# Cys-Gly

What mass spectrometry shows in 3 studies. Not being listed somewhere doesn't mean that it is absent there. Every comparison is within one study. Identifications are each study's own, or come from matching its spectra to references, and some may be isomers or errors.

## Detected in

- thyroid (Homo sapiens); 1 study
- left ventricle (Homo sapiens); 1 study

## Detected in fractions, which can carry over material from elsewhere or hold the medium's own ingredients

- culture medium (Mus musculus); 1 study